# Protein abundance in an engineered NADPH-imbalanced Escherichia coli selection strain carrying an uninduced phaB plasmid [1-269 of 1347]

These cultures are of an engineered Escherichia coli strain built to make growth depend on regenerating NADP+ from NADPH, so that NADPH-consuming reductases can be selected by growth. The strain carries a plasmid with phaB, an NADPH-dependent acetoacetyl-CoA reductase that feeds a 3-hydroxybutyrate pathway, but IPTG was not added to induce it. The study's selection co-feeds acetate with glucose so that acetyl-CoA supply is decoupled from reducing power.

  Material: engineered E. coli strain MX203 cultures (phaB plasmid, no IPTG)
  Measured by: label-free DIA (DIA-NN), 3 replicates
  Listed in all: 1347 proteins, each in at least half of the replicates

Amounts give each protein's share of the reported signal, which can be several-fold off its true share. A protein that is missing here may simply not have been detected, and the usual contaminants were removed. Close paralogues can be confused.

  yqhD	14%
  tufA/tufB	3.3%
  ompA	2.7%
  dkgA	1.4%
  acnB	1.4%
  icd	1.3%
  cysK	1%
  dps	1%
  gltA	0.88%
  trpE	0.79%
  gltB	0.77%
  ompC	0.75%
  dnaK	0.73%
  gatZ	0.7%
  glnA	0.68%
  ppc	0.68%
  gapA	0.62%
  ompX	0.62%
  rpsA	0.54%
  mdh	0.54%
  rpoC	0.54%
  fusA	0.51%
  pflB	0.5%
  znuA	0.49%
  adhE	0.48%
  sucC	0.47%
  metQ	0.46%
  groEL	0.46%
  metE	0.46%
  katE	0.46%
  rpoB	0.45%
  rplE	0.45%
  eno	0.45%
  gpmA	0.44%
  atoB	0.43%
  aceE	0.42%
  trpB	0.42%
  tig	0.41%
  sucA	0.41%
  tsf	0.4%
  ppsA	0.39%
  clpB	0.39%
  rplF	0.37%
  atpD	0.36%
  trpC	0.36%
  rpsD	0.36%
  atpA	0.35%
  pgk	0.35%
  rplA	0.35%
  pykF	0.34%
  pnp	0.32%
  aspC	0.32%
  sdhA	0.31%
  tyrA	0.31%
  rplI	0.31%
  rpsC	0.3%
  lpdA	0.3%
  rplB	0.3%
  bfr	0.3%
  trpGD	0.29%
  talA	0.29%
  gnd	0.28%
  sucD	0.28%
  acnA	0.28%
  rpsG	0.28%
  serA	0.28%
  purA	0.28%
  sucB	0.28%
  ilvC	0.27%
  rplO	0.26%
  rpsB	0.26%
  pheT	0.26%
  aceB	0.26%
  gatY	0.26%
  crr	0.25%
  rpoA	0.25%
  rplJ	0.25%
  ptsI	0.25%
  lysC	0.25%
  aldA	0.24%
  sodB	0.24%
  rpsJ	0.24%
  serC	0.24%
  zinT	0.24%
  asnB	0.24%
  bamA	0.24%
  rplD	0.23%
  gadA	0.23%
  aceF	0.23%
  fbaA	0.22%
  thiE	0.22%
  sdhB	0.22%
  dapD	0.22%
  aroF	0.22%
  hupA	0.22%
  gdhA	0.21%
  aspS	0.21%
  rplQ	0.21%
  cspC	0.21%
  asd	0.21%
  trpA	0.21%
  fabB	0.21%
  acpP	0.21%
  argG	0.2%
  kbp	0.2%
  rpsE	0.2%
  yeaG	0.2%
  infB	0.2%
  gltD	0.2%
  metG	0.19%
  fbaB	0.19%
  lacI	0.19%
  rplL	0.19%
  glnK	0.19%
  dapB	0.19%
  glcB	0.19%
  talB	0.18%
  ppa	0.18%
  oppA	0.18%
  glmS	0.18%
  rplV	0.18%
  fbp	0.18%
  rpsM	0.18%
  proS	0.18%
  rplK	0.17%
  grxB	0.17%
  glyS	0.17%
  livJ	0.17%
  ahpC	0.17%
  adk	0.17%
  asnS	0.17%
  rplC	0.17%
  rpsH	0.16%
  serS	0.16%
  rplS	0.16%
  ileS	0.16%
  glyA	0.16%
  rplM	0.16%
  sodA	0.16%
  rplY	0.16%
  tktB	0.16%
  hupB	0.16%
  dppA	0.15%
  crp	0.15%
  tcyJ	0.15%
  rne	0.15%
  leuC	0.15%
  rpsI	0.15%
  guaB	0.15%
  argH	0.15%
  nusA	0.14%
  lrp	0.14%
  alaS	0.14%
  cysI	0.14%
  metK	0.14%
  yghA	0.14%
  hns	0.14%
  osmC	0.14%
  thrS	0.14%
  rpsF	0.13%
  tolC	0.13%
  argD	0.13%
  hldD	0.13%
  cysP	0.13%
  pykA	0.13%
  malP	0.13%
  rplR	0.13%
  gabD	0.13%
  lysS	0.13%
  rplX	0.13%
  gyrA	0.12%
  malE	0.12%
  rpsK	0.12%
  carB	0.12%
  pheS	0.12%
  metC	0.12%
  rplN	0.12%
  lon	0.12%
  osmY	0.12%
  wrbA	0.12%
  pta	0.12%
  mreB	0.12%
  poxB	0.11%
  ftsZ	0.11%
  rpsU	0.11%
  cysJ	0.11%
  pepD	0.11%
  leuS	0.11%
  typA	0.11%
  ompF	0.1%
  rho	0.1%
  ftsH	0.1%
  valS	0.1%
  potF	0.1%
  fabG	0.1%
  minD	0.1%
  gabT	0.1%
  fabI	0.1%
  argT	0.1%
  hslU	0.1%
  uspA	0.099%
  arcA	0.099%
  prpB	0.099%
  deoC	0.099%
  rplU	0.098%
  hisJ	0.098%
  ompT	0.097%
  nuoC	0.096%
  tpx	0.096%
  rpsS	0.096%
  frr	0.096%
  osmE	0.096%
  dld	0.094%
  prs	0.094%
  fkpA	0.093%
  gatA	0.093%
  iscS	0.093%
  argB	0.093%
  manX	0.092%
  rpmB	0.092%
  prlC	0.092%
  deoB	0.092%
  rpsR	0.092%
  ydgA	0.089%
  tabA	0.089%
  pepN	0.089%
  guaA	0.089%
  tktA	0.089%
  tpiA	0.088%
  gyrB	0.088%
  glnH	0.088%
  secA	0.088%
  ybaY	0.087%
  leuA	0.087%
  groES	0.087%
  udp	0.086%
  ihfA	0.086%
  acrA	0.086%
  pfkA	0.085%
  glgP	0.085%
  purL	0.085%
  skp	0.085%
  rplT	0.085%
  elaB	0.084%
  rpsL	0.083%
  htpG	0.083%
  ettA	0.083%
  ybiS	0.081%
  pepB	0.081%
  katG	0.081%
  pntA	0.08%
  nadE	0.08%
  glgA	0.08%
  yeeZ	0.08%
  gstB	0.079%
  rplP	0.079%
  pal	0.079%
  grcA	0.078%
  ilvI	0.078%
  gltI	0.078%
  trxA	0.077%
  pepQ	0.077%
  sspA	0.077%
  zwf	0.077%
  gmd	0.076%
  gcd	0.075%
  fabA	0.075%
  accA	0.074%
  can	0.074%

The NADPH-dependent aldehyde reductase YqhD is the most abundant protein, well above elongation factor Tu, and the NADPH-dependent reductase DkgA also ranks near the top. Both can act as NADPH sinks, which fits a strain whose growth is limited by NADPH reoxidation. Otherwise the list is typical of E. coli, with translation factors, outer membrane proteins and TCA cycle enzymes such as aconitase, NADP-dependent isocitrate dehydrogenase and citrate synthase prominent.